swsn-3, HMG box domain-containing protein, Caenorhabditis elegans

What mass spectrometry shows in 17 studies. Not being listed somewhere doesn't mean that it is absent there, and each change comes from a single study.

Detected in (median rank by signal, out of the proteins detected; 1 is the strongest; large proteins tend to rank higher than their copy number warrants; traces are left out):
- whole organism; #1900 of 4500 (5 studies, 640 to 3200)
- embryo; #1300 of 1900 (1 study)
- young adult; #2700 of 5200 (2 studies, 2300 to 3100)
- whole animal; #2800 of 5000 (3 studies, 2300 to 3000)
- whole body; #3000 of 5200 (2 studies, 2900 to 3200)

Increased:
- ufd-3 mutant vs wild type [whole Caenorhabditis elegans worms]: 2.3x (n=3)
- day 5 vs day 1 of adulthood, wild type [whole adult C. elegans worms]: 2.1x (n=4)
- daf-2(e1370) vs wild type, both at day 15 of adulthood [whole adult C. elegans worms]: 2.3x (n=4)
- adult day 12 vs adult day 2, both control RNAi [whole adult Caenorhabditis elegans worms fed E. coli HT115]: 1.8x (n=5)

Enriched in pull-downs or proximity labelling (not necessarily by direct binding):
- GCN-1 pull-down vs N2 control [GFP-Trap pull-downs from Caenorhabditis elegans]: quantified only in GCN-1 IP (n=3)
- DAF-16::TurboID pull-down vs control line pull-down, wild-type background [streptavidin pull-downs of biotinylated proteins from whole Caenorhabditis elegans animals]: quantified only in DAF-16 wild type (n=3)
- DAF-16::TurboID pull-down in daf-2(e1370) vs control line pull-down [streptavidin pull-downs of biotinylated proteins from whole Caenorhabditis elegans animals]: quantified only in DAF-16 daf-2 (n=3)
- UFD-3 TurboID pull-down vs no TurboID control [streptavidin pull-downs from Caenorhabditis elegans worms]: quantified only in UFD-3 TurboID (n=3)